# LOC100777972 – Uncharacterized protein in Glycine max

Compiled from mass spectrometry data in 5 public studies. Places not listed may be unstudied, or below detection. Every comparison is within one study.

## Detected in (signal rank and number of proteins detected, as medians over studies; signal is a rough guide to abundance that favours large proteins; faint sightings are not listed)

- radicle [#560 of 3100 (1 study)]
- leaf [#1100 of 4500 (2 studies, 900 to 1200)]
- alternative protein food [#1000 of 4300 (1 study)]
- root [#2100 of 5500 (1 study)]